**Homo sapiens General transcription factor 3C polypeptide 2 (GTF3C2) (entries 1 to 284 of 569)**

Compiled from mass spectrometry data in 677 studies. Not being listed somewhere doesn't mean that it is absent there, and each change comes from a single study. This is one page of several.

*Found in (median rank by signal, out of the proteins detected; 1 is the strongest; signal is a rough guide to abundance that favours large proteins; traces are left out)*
- D283 Med cells	no. 690 of 9600 (1 study)
- iPSC-derived retinal pigment epithelium	no. 1300 of 7600 (1 study)
- MEL202 R625G-DEG cells	no. 1400 of 7900 (1 study)
- Merkel cell carcinoma xenograft tumor (Homo sapiens with Mus musculus)	no. 1700 of 11000 (1 study)
- embryonic stem cells	no. 1500 of 7200 (5 studies, 1400 to 3000)
- LNCaP AI cells	no. 1400 of 6700 (1 study)
- trophectoderm-like cells	no. 1700 of 8600 (1 study)
- 293T cells (Homo sapiens with Severe acute respiratory syndrome coronavirus 2)	no. 1600 of 7600 (1 study)
- EBC-1 cells	no. 1500 of 7100 (1 study)
- 293T cells	no. 1600 of 7600 (1 study)
- 2-cell embryo	no. 1500 of 6100 (1 study)
- neural stem cells	no. 1800 of 8400 (2 studies, 1700 to 1900)
- mammary xenograft tumor (Homo sapiens with Mus musculus)	no. 1800 of 8100 (1 study)
- skin tumor	no. 1600 of 6500 (1 study)
- BT-474 cells	no. 1600 of 6100 (3 studies, 1100 to 2500)
- CHP-212 cells	no. 900 of 1900 (1 study)
- SaOS-2 cells	no. 1500 of 5400 (2 studies, 1200 to 1900)
- 1321N1 cells	no. 2200 of 11000 (1 study)
- H441 cells	no. 1800 of 7700 (2 studies, 1500 to 2200)
- naive pluripotent stem cells	no. 1400 of 4300 (1 study)
- KM12 cells	no. 1700 of 6700 (1 study)
- A549 cells (Homo sapiens with Human adenovirus C serotype 5)	no. 1600 of 5600 (1 study)
- MAST109 cells	no. 2000 of 8700 (1 study)
- 1411H cells	no. 970 of 2100 (1 study)
- LS180 cells	no. 2200 of 11000 (1 study)
- neuroblastoma cells	no. 1300 of 3800 (1 study)
- Hep3B2.1-7 cells	no. 1700 of 6600 (1 study)
- HD-MB03 cells	no. 1400 of 4300 (2 studies, 1200 to 1700)
- SNU-423 cells	no. 1800 of 6600 (1 study)
- NB1 cells	no. 2000 of 8300 (2 studies, 1700 to 2300)
- germinal vesicle oocytes	no. 1700 of 6000 (1 study)
- A2780 cells	no. 1900 of 7300 (3 studies, 1300 to 2800)
- SK-MEL-28 cells	no. 2300 of 11000 (1 study)
- SH-SY5Y cells	no. 2000 of 7500 (13 studies, middle half 1600 to 2300)
- induced neurons	no. 2000 of 7600 (3 studies, 1900 to 3500)
- KCNR cells	no. 2200 of 8700 (1 study)
- prostate tumor orthograft (Homo sapiens with Mus musculus)	no. 1300 of 3000 (1 study)
- cervical squamous cell carcinoma cells	no. 1900 of 6300 (1 study)
- foreskin fibroblasts	no. 2200 of 9000 (1 study)
- Ishikawa cells	no. 1900 of 6800 (1 study)
- cultured cancer cells	no. 2200 of 8300 (1 study)
- RD cells	no. 2100 of 7700 (2 studies, 2000 to 2200)
- pluripotent stem cells	no. 1800 of 5600 (1 study)
- NT2 cells	no. 1900 of 6100 (2 studies, 1200 to 2600)
- NT2-D1 cells	no. 1700 of 4800 (1 study)
- JeKo-1 cells	no. 1800 of 5500 (1 study)
- SK-N-BE(2) cells (Homo sapiens with Human alphaherpesvirus 3)	no. 1800 of 5600 (1 study)
- iPSC-derived neural cells	no. 2200 of 8300 (1 study)
- PSN1 cells	no. 2300 of 8900 (1 study)
- SK-N-BE(2)-C cells	no. 1700 of 4700 (1 study)
- medulloblastoma tumor	no. 2300 of 8300 (1 study)
- induced pluripotent stem cells	no. 2200 of 7700 (15 studies, middle half 1600 to 2500)
- Mast97 cells	no. 2400 of 8700 (1 study)
- prostate cancer cells	no. 2500 of 9600 (1 study)
- cancer cell lines	no. 2200 of 6900 (2 studies, 1500 to 2800)
- medulloblastoma	no. 2300 of 7700 (2 studies)
- BE(2)-C cells	no. 1900 of 5400 (2 studies, 1600 to 2200)
- KBM-7 cells	no. 2300 of 7500 (1 study)
- SCC13 cells	no. 1700 of 4400 (1 study)
- A-498 cells	no. 2300 of 7400 (1 study)
- NCI-H23 cells	no. 2100 of 6100 (2 studies, 1900 to 2200)
- KM12C cells	no. 2200 of 6800 (1 study)
- SK-N-BE(2) cells	no. 2200 of 6600 (2 studies, 1200 to 3100)
- HMC3 cells	no. 2400 of 8100 (2 studies, 2400 to 2500)
- MCF7 and T47D cells	no. 2300 of 7400 (1 study)
- renal proximal tubular epithelial cells (Homo sapiens with BK polyomavirus)	no. 2400 of 7500 (1 study)
- renal proximal tubular epithelial cells	no. 2400 of 7500 (1 study)
- urothelial cells	no. 2400 of 7500 (1 study)
- SW1463 cells	no. 2600 of 8600 (1 study)
- KYSE-270 cells	no. 2500 of 8300 (1 study)
- urothelial cells (Homo sapiens with BK polyomavirus)	no. 2400 of 7500 (1 study)
- N/TERT-1 keratinocytes	no. 2300 of 6900 (1 study)
- A431 cells	no. 2500 of 8000 (2 studies, 1900 to 3100)
- HEK293 cells	no. 2300 of 6800 (37 studies, middle half 1900 to 2800)
- SF188 cells	no. 1500 of 2800 (1 study)
- neural progenitor cells	no. 2400 of 7300 (3 studies, 1600 to 3600)
- Huh7 cells	no. 2500 of 7500 (8 studies, middle half 2200 to 3500)
- Huh7 cells (Homo sapiens with MERS coronavirus)	no. 2400 of 6900 (1 study)
- LUHMES cells	no. 2000 of 4700 (2 studies, 1700 to 2200)
- SW1710 cells	no. 1500 of 2500 (1 study)
- iPSC-derived cardiac cells	no. 2400 of 6800 (1 study)
- Huh7 cells (Homo sapiens with SARS coronavirus)	no. 2300 of 6500 (1 study)
- Flp-In T-REx 293 cells	no. 2700 of 8300 (1 study)
- MKL-1 cells (Homo sapiens with Merkel cell polyomavirus)	no. 1800 of 3900 (1 study)
- OPM-2 cells	no. 2600 of 8100 (1 study)
- OV81.2 cells	no. 2500 of 7200 (1 study)
- breast tumor	no. 2000 of 4700 (4 studies, 1700 to 2700)
- colorectal tumor	no. 2900 of 10000 (1 study)
- SU.86.86 cells	no. 2600 of 7900 (1 study)
- Huh7 cells (Homo sapiens with Severe acute respiratory syndrome coronavirus 2)	no. 2300 of 5900 (2 studies, 1700 to 2800)
- cortical plate	no. 1500 of 2600 (1 study)
- BeWo b30 cells	no. 1900 of 4000 (1 study)
- SNU-C5 cells (Homo sapiens with Escherichia coli)	no. 2800 of 9100 (1 study)
- OVCAR-3 cells	no. 2800 of 8700 (2 studies, 1800 to 3700)
- SK-BR-3 cells	no. 2300 of 5700 (2 studies, 1800 to 2800)
- peripheral blood AML blasts	no. 2200 of 5500 (1 study)
- MCF-7 cells	no. 2400 of 6400 (20 studies, middle half 2300 to 2900)
- A549 cells (Homo sapiens with Simian adenovirus Y25 with Severe acute respiratory syndrome coronavirus 2)	no. 2400 of 6400 (1 study)
- QBI-293 cells	no. 2500 of 7000 (1 study)
- 22Rv1 cells	no. 2300 of 5600 (6 studies, 1400 to 3100)
- TIG-3 cells	no. 2500 of 6700 (1 study)
- HL-60 cells	no. 2300 of 5500 (4 studies, 1600 to 3200)
- KMS-34 cells	no. 2100 of 4700 (1 study)
- HBLAK cells	no. 1500 of 2400 (1 study)
- NB4 cells	no. 2400 of 6000 (1 study)
- NCI-H660 cells	no. 3000 of 9500 (1 study)
- colon organoids	no. 2700 of 7500 (1 study)
- AML blasts	no. 2400 of 5800 (2 studies, 1800 to 3000)
- SNU-C5 cells	no. 2800 of 8000 (1 study)
- ventricular zone	no. 1600 of 2600 (1 study)
- MDA-MB-231-LM2 cells	no. 2400 of 5600 (1 study)
- HEK293T cells	no. 2400 of 5800 (35 studies, middle half 2100 to 2800)
- Caco-2 cells	no. 2300 of 5200 (5 studies, 1600 to 2800)
- HepG2 cells	no. 2600 of 6700 (17 studies, middle half 2400 to 3200)
- IMR-90 cells	no. 2700 of 7500 (1 study)
- iPSC-derived cardiomyocyte differentiation culture	no. 2100 of 4400 (1 study)
- BT-20 cells	no. 2900 of 8100 (1 study)
- LP-1 cells	no. 2900 of 8100 (1 study)
- RH36 cells	no. 2100 of 4300 (1 study)
- lung	no. 3000 of 8800 (3 studies, 1900 to 4200)
- Ewing sarcoma xenograft tumors (Homo sapiens with Mus musculus)	no. 2400 of 5600 (1 study)
- T2 cells	no. 2200 of 4700 (1 study)
- LM3 cells	no. 2300 of 5300 (1 study)
- Calu-3 cells	no. 2800 of 7400 (2 studies, 1900 to 3700)
- iPSC-derived cardiomyocytes	no. 2600 of 6400 (4 studies, 1900 to 4400)
- hESC-derived organoids	no. 2700 of 7200 (1 study)
- glioma stem cells	no. 3000 of 8500 (2 studies, 2800 to 3200)
- KM12L4a cells	no. 2400 of 5600 (1 study)
- VM-Cub-1 cells	no. 1600 of 2400 (1 study)
- liver sinusoidal endothelial cells	no. 2700 of 6800 (1 study)
- Expi293F cells	no. 1900 of 3400 (1 study)
- peripheral blood leukocytes	no. 2100 of 4100 (1 study)
- MDA-MB-468 cells	no. 2700 of 6700 (3 studies, 1700 to 2800)
- PLB-985 cells	no. 2500 of 5900 (1 study)
- DAOY cells	no. 2800 of 7000 (1 study)
- breast	no. 2500 of 5900 (1 study)
- NLF cells	no. 2000 of 3600 (1 study)
- A549 cells (Homo sapiens with Influenza A virus)	no. 2800 of 7100 (4 studies, 1700 to 2900)
- A375 cells	no. 2600 of 6100 (11 studies, middle half 2400 to 3100)
- pancreatic cancer cells	no. 2600 of 6300 (3 studies, 1200 to 3900)
- lymphoma cell lines	no. 3200 of 9100 (1 study)
- HEL cells	no. 2400 of 5500 (1 study)
- KM12SM cells	no. 2700 of 6700 (1 study)
- A375R cells	no. 2500 of 5600 (1 study)
- osteosarcoma cells	no. 2800 of 7100 (1 study)
- SK-MEL-147 cells	no. 3000 of 8000 (1 study)
- DLD-1 cells	no. 2700 of 6600 (5 studies, 1500 to 3400)
- HaCaT cells	no. 3100 of 8400 (3 studies, 3000 to 3200)
- THP-1 cells	no. 2600 of 5900 (12 studies, middle half 2300 to 2900)
- SKM-1 cells	no. 2600 of 6000 (1 study)
- HCT116 cells	no. 2600 of 6100 (22 studies, middle half 2000 to 3100)
- PeTa cells	no. 2000 of 3700 (1 study)
- EOL-1 cells	no. 2600 of 5900 (1 study)
- SUM159PT cells	no. 2600 of 6000 (4 studies, 1500 to 3400)
- UPMD2 cells	no. 1900 of 3200 (1 study)
- NALM-6 cells	no. 3100 of 8100 (1 study)
- ML-2 cells	no. 2600 of 5800 (1 study)
- WaGa cells (Homo sapiens with Merkel cell polyomavirus)	no. 2200 of 4200 (1 study)
- VCaP cells	no. 2700 of 6300 (2 studies, 2500 to 2900)
- A549-ACE2 cells	no. 2600 of 5700 (3 studies, 2500 to 3000)
- TEX cells	no. 2800 of 6800 (1 study)
- epithelial cells	no. 1800 of 2900 (1 study)
- U251 cells	no. 2800 of 6600 (2 studies, 2100 to 3500)
- Calu-3 cells (Homo sapiens with Severe acute respiratory syndrome coronavirus 2)	no. 3000 of 7400 (4 studies, 2100 to 3900)
- ACH-3P cells	no. 1700 of 2600 (1 study)
- Jurkat cells	no. 2800 of 6500 (14 studies, middle half 2400 to 3100)
- OE33 cells	no. 2300 of 4600 (2 studies, 2200 to 2500)
- HCCLM3 cells	no. 2600 of 5800 (1 study)
- giant cell tumor of bone cells	no. 2900 of 7000 (1 study)
- OECM-1 cells	no. 2800 of 6700 (1 study)
- MM6 cells	no. 2700 of 5900 (1 study)
- HCT-15 cells	no. 2700 of 5900 (2 studies, 2600 to 2800)
- CD8+ CAR-T cells	no. 2800 of 6400 (1 study)
- LS174T cells	no. 2700 of 6000 (1 study)
- T-ALL cells	no. 3000 of 7500 (1 study)
- HEL92.1.7 cells	no. 2700 of 5800 (1 study)
- HAP1 cells	no. 3000 of 7100 (11 studies, middle half 1900 to 3100)
- KG-1 cells	no. 2700 of 6000 (1 study)
- pelvis bone marrow	no. 2600 of 5500 (1 study)
- OCI-AML3 cells	no. 2500 of 5200 (2 studies, 2300 to 2800)
- fibroblasts (Homo sapiens with Human betaherpesvirus 5)	no. 2900 of 6900 (1 study)
- OMM2.3 cells	no. 2000 of 3300 (1 study)
- IGROV1 cells	no. 2600 of 5200 (1 study)
- A549-ACE2 cells (Homo sapiens with Severe acute respiratory syndrome coronavirus 2)	no. 2700 of 5700 (3 studies, 2500 to 3200)
- KG-1a cells	no. 2800 of 6000 (1 study)
- iPSC-derived neuronal cells	no. 3100 of 7600 (1 study)
- OCI-AML5 cells	no. 2700 of 5900 (1 study)
- MelJuSo cells	no. 2900 of 6700 (1 study)
- LS1034 cells	no. 3200 of 7900 (1 study)
- HEK293T cells (Homo sapiens with Severe acute respiratory syndrome coronavirus 2)	no. 2600 of 5200 (1 study)
- U1 cells (Homo sapiens with Human immunodeficiency virus 1)	no. 2900 of 6400 (1 study)
- HT-29 cells	no. 3100 of 7500 (5 studies, 1700 to 4200)
- SW480 and SW620 cells	no. 2200 of 3700 (1 study)
- RKO cells	no. 2900 of 6500 (6 studies, 2600 to 4800)
- H460 cells	no. 2900 of 6500 (1 study)
- U2OS cells	no. 2900 of 6500 (14 studies, middle half 2400 to 3200)
- RS4;11 cells	no. 2700 of 5800 (1 study)
- organotypic epidermis	no. 3000 of 6700 (1 study)
- brain organoids (Homo sapiens with Oropouche virus)	no. 2600 of 5200 (1 study)
- CD4+ T cells	no. 3200 of 7700 (2 studies, 2800 to 3500)
- NCI-H1975 cells	no. 3200 of 7900 (1 study)
- PEO1 cells	no. 2900 of 6300 (1 study)
- NCI-H929 cells	no. 3400 of 8500 (1 study)
- NBL-S cells	no. 2300 of 3900 (1 study)
- A549 cells	no. 3000 of 6500 (23 studies, middle half 2600 to 3300)
- HFFF-TERT fibroblasts (Homo sapiens with human cytomegalovirus)	no. 2800 of 5800 (1 study)
- MNT-1 cells	no. 2800 of 5800 (2 studies, 2100 to 3400)
- kidney organoids	no. 2200 of 3500 (1 study)
- T47D cells	no. 2900 of 5900 (3 studies, 1600 to 3400)
- A549 cells (Homo sapiens with Influenza B virus)	no. 2700 of 5300 (1 study)
- Mono-Mac-6 cells	no. 2900 of 6000 (1 study)
- OCI-AML2 cells	no. 2700 of 5200 (2 studies, 2600 to 2800)
- Kasumi-1 cells	no. 2900 of 5900 (1 study)
- LNCaP cells	no. 3000 of 6300 (5 studies, 1800 to 3500)
- BLM cells	no. 3300 of 7700 (1 study)
- iPS cells	no. 2500 of 4300 (3 studies, 2000 to 2700)
- ERα-CALUX cells	no. 2600 of 4700 (1 study)
- SiHa cells (Homo sapiens with Human papillomavirus type 16)	no. 2400 of 3900 (1 study)
- SIG-M5 cells	no. 2900 of 5800 (1 study)
- SD-1 cells	no. 2800 of 5700 (1 study)
- liver	no. 3200 of 7000 (2 studies, 860 to 5500)
- MM.1S cells	no. 3000 of 6400 (6 studies, 1600 to 3700)
- U937 cells	no. 3000 of 6100 (4 studies, 2800 to 3200)
- OV231 cells	no. 3200 of 7200 (1 study)
- iPSC-derived macrophages	no. 3600 of 9100 (1 study)
- NCI-H1568 cells	no. 3200 of 7200 (1 study)
- UM-UC-3 cells	no. 2700 of 5200 (1 study)
- NCI-H292 cells	no. 2900 of 6000 (1 study)
- TT cells	no. 3400 of 8100 (1 study)
- A549-hACE2 cells (Homo sapiens with Severe acute respiratory syndrome coronavirus 2)	no. 3100 of 6700 (1 study)
- T cells	no. 2800 of 5100 (3 studies, 2600 to 3300)
- Huh1 cells	no. 2900 of 5900 (2 studies, 2200 to 3700)
- SK-N-SH cells	no. 2200 of 3300 (1 study)
- SW620 cells	no. 3200 of 6800 (3 studies, 2100 to 4900)
- craniopharyngioma	no. 2800 of 5300 (1 study)
- iPSC-derived neurons	no. 3200 of 6900 (5 studies, 1800 to 4800)
- gastric cancer cell lines	no. 3400 of 7500 (1 study)
- A549-hACE2 cells	no. 3200 of 6700 (1 study)
- colorectal adenoma	no. 2800 of 5200 (2 studies, 2800 to 2900)
- bone marrow mesenchymal stem cells	no. 3300 of 7100 (1 study)
- COR-L24 cells	no. 3600 of 8500 (1 study)
- HaCaT cells (Homo sapiens with Human alphaherpesvirus 1)	no. 3200 of 6600 (1 study)
- MIA PaCa-2 cells	no. 3100 of 6100 (7 studies, 2300 to 4000)
- K562 cells	no. 3300 of 6900 (17 studies, middle half 2900 to 3700)
- A549-ACE2 cells (Homo sapiens with Severe acute respiratory syndrome-related coronavirus)	no. 3000 of 5700 (1 study)
- AML cells	no. 3000 of 5700 (3 studies, 2400 to 3800)
- OVSAHO cells	no. 2800 of 5000 (1 study)
- THP-1 cells (Homo sapiens with Semliki Forest virus)	no. 2800 of 4900 (1 study)
- ChiPS4 cells	no. 2500 of 3900 (1 study)
- stem cell-derived islets	no. 2800 of 4700 (1 study)
- SET-2 cells	no. 3100 of 5900 (1 study)
- vertebra bone marrow	no. 3000 of 5400 (1 study)
- SK-N-SH cells (Homo sapiens with Severe acute respiratory syndrome coronavirus 2)	no. 2800 of 4600 (1 study)
- PL-21 cells	no. 3100 of 5700 (1 study)
- MOLM-13 cells	no. 3100 of 5800 (3 studies, 2000 to 3300)
- PNT1A cells	no. 3000 of 5300 (1 study)
- JJN-3 cells	no. 3700 of 8400 (1 study)
- mobilized peripheral blood CD34+ cells	no. 3700 of 8300 (1 study)
- K029A cells	no. 3300 of 6600 (1 study)
- midbrain organoids	no. 3200 of 6300 (1 study)
- pancreas	no. 3200 of 6200 (1 study)
- HSMM-C3 cells	no. 2600 of 4100 (1 study)
- SK-MEL-2 cells	no. 3300 of 6600 (1 study)
- Huh7 xenograft tumor (Homo sapiens with Mus musculus)	no. 2700 of 4400 (1 study)
- ovarian tumor	no. 3500 of 7300 (3 studies, 2700 to 3700)
- cerebral organoids	no. 3300 of 6500 (6 studies, 2300 to 4000)
- GP2d cells	no. 3200 of 6200 (1 study)
- MCF10A cells	no. 3500 of 7200 (5 studies, 1500 to 4500)
- melanoma	no. 3600 of 7400 (2 studies, 2600 to 4500)
- OCI-Ly1 cells	no. 3700 of 7900 (1 study)
- stem cell-derived cerebral organoids	no. 3100 of 5600 (1 study)
- SEM cells	no. 3700 of 8100 (1 study)
- bronchial epithelial cells	no. 2500 of 3700 (1 study)
- A673 cells	no. 3200 of 5900 (2 studies, 3100 to 3200)
- iPSC-derived midbrain progenitor cells	no. 3400 of 6700 (1 study)
- T-REx-293 cells	no. 3500 of 7100 (2 studies, 3400 to 3600)
- RC-K8 cells	no. 3700 of 7800 (1 study)
- SW480 cells	no. 3500 of 6900 (7 studies, 2100 to 5000)
- peripheral blood leukemia cells	no. 3100 of 5600 (3 studies, 2400 to 3100)
- WM239A cells	no. 3600 of 7200 (1 study)
- PC-3 cells	no. 3500 of 6900 (7 studies, 2000 to 4300)
- LOUCY cells	no. 2500 of 3600 (1 study)
- Caco-2 cells (Homo sapiens with Severe acute respiratory syndrome coronavirus 2)	no. 3000 of 4900 (3 studies, 2200 to 3000)
- MEG-01 cells	no. 3600 of 7300 (2 studies, 3500 to 3800)